# SF3B2 (Splicing factor 3b subunit 2) in Canis lupus

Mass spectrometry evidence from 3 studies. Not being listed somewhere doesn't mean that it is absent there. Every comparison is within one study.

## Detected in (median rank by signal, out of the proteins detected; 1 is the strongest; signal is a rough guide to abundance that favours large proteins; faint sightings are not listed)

MDCK cells (Canis lupus familiaris with Influenza A virus) — rank 450 of 1300 (1 study)
SI-6 cells (Canis lupus familiaris with Influenza A virus) — rank 450 of 1300 (1 study)
mammary tumor — rank 570 of 2000 (1 study)
endothelial colony-forming cells — rank 1600 of 7200 (1 study)